## DNA primase large subunit (RHTO_07979), Rhodotorula toruloides [M7WX04]

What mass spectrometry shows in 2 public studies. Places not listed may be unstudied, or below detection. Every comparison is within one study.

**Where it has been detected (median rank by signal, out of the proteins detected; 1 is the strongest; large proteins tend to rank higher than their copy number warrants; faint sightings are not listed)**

- cultured cells — no. 1800 of 2600 (2 studies, 1400 to 2100)

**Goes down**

- 120 h stationary phase vs 48 h exponential phase — Rhodotorula toruloides cells grown on xylose in batch bioreactors — 2.6× (n=3)
- 168 h late stationary phase vs 48 h exponential phase — Rhodotorula toruloides cells grown on xylose in batch bioreactors — 2.9× (n=3)